# Homo sapiens TM4SF1 Transmembrane 4 L6 family member 1

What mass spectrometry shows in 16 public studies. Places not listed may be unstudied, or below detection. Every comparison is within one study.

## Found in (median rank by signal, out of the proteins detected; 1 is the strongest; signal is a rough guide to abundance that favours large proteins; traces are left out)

- liver sinusoidal endothelial cells  no. 2100 of 6800 (1 study)
- A549 cells  no. 4300 of 8100 (3 studies, 1600 to 4400)
- hepatic stellate cells  no. 4000 of 6400 (1 study)

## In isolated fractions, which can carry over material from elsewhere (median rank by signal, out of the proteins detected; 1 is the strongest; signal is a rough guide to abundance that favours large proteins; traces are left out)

- IMR-90 cells, insoluble fraction  no. 150 of 7300 (1 study)

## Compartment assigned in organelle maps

- cytoplasm (UniProt gives membrane)  MRC-5 cells, fibroblasts

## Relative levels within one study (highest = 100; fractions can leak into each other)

- BT-549 cells 100, HCC70 cells 95, HCC1569 cells 82, HCC1937 cells 43, down to LCC2 cells 30
- HCC1143 cells 100, SUM149PT cells 31, HCC38 cells 24, CAL-51 cells 13, down to T47D cells 2
- liver sinusoidal endothelial cells 100, hepatic stellate cells 25, Kupffer cells 3
- stromal vascular fraction 100

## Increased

- extracellular vesicles isolated from human amniotic fluid | term vs second trimester gestation | 6.6x (n=6)
- human Calu-3 lung adenocarcinoma cells | alpha variant SARS-CoV-2 (7 days) vs not infected | 1.6x (n=3)
- proliferative early-passage human IMR90 lung fibroblasts | DMAG-17 (3 days) vs untreated | 1.5x (n=3)
- human PC3 prostate cancer cells vs human RWPE-1 benign prostate epithelial cells | PC3 prostate cancer cells vs benign RWPE-1 cells, both in MEM | quantified only in PC3 (n=3)

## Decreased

- concentrated conditioned medium of human bone marrow-derived multipotent stromal cells cultured in serum-free medium | CHIR99021 vs untreated | 3.2x (n=4)
- concentrated conditioned medium of human bone marrow-derived multipotent stromal cells cultured in serum-free medium | CHIR99021 plus IFN-gamma vs untreated | 4.4x (n=4)
- proliferative early-passage human IMR90 lung fibroblasts | Inflachromene (5 days) vs untreated | 1.6x (n=3)
- proliferative early-passage human IMR90 lung fibroblasts | serum starvation (0.01% FBS, 1 day) vs complete medium | 1.7x (n=3)
- human KGN granulosa tumor cells | PUM2 siRNA vs non-targeting siRNA | 1.7x (n=3)
- lung tissue of non-small cell lung cancer patients | lung tumor vs normal tumor-adjacent tissue | 1.8x (n=25)
- human LX2 hepatic stellate cells | TGFb vs serum-free medium alone | 1.6x (n=3)
- human UM-Chor1 chordoma cells expressing Cas9 | TBXT-inhibiting DARPin D4 vs control DARPin E3_5, both with non-targeting sgRNA | 1.6x (n=3)
- human UM-Chor1 chordoma cells expressing Cas9 | TBXT-inhibiting DARPin D4 vs control DARPin E3_5, both with IGFBP3 knockout | 2.2x (n=3)